Decorin (DCN), Macaca mulatta

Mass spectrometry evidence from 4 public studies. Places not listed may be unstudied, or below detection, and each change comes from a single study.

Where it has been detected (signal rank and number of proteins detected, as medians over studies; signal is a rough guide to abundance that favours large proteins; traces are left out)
skin of back	#5 of 5300 (1 study)
carotid artery	#10 of 4500 (1 study)
uterus	#12 of 4800 (1 study)
facial skin	#11 of 3400 (1 study)
femoral artery	#13 of 3500 (1 study)
fallopian tube	#19 of 6400 (1 study)
femoral vein	#16 of 3300 (1 study)
ovary	#19 of 4400 (1 study)
lung	#28 of 6200 (1 study)
thyroid gland	#26 of 5000 (1 study)
cecum	#31 of 6500 (1 study)
aortic arch	#29 of 4800 (1 study)
ileocecum	#31 of 5300 (1 study)
stomach	#41 of 6600 (1 study)
thymus	#62 of 6800 (1 study)
adrenal gland	#79 of 7100 (1 study)
duodenum	#79 of 5900 (1 study)
spleen	#150 of 6400 (1 study)
kidney	#200 of 5900 (1 study)
heart	#160 of 3300 (1 study)
pancreas	#210 of 5300 (1 study)
skeletal muscle	#200 of 2000 (1 study)
cerebrospinal fluid	#180 of 750 (1 study)
liver	#500 of 4900 (1 study)
pituitary gland	#640 of 7200 (1 study)
seminal plasma	#750 of 1600 (1 study)
frontal pole	#2900 of 6000 (1 study)
hypothalamus	#3100 of 6100 (1 study)
hippocampus	#3100 of 5800 (1 study)
supramarginal gyrus	#4100 of 6200 (1 study)
superior temporal gyrus	#4200 of 6000 (1 study)

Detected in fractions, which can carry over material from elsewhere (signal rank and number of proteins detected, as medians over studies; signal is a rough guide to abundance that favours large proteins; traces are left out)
amniotic fluid, depleted of abundant proteins	#59 of 1300 (1 study)

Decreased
gestation day 110 vs day 85, in albumin-depleted amniotic fluid from pregnant rhesus macaques: 6.4-fold (n=7)
gestation day 135 vs day 85, in albumin-depleted amniotic fluid from pregnant rhesus macaques: 8-fold (n=7)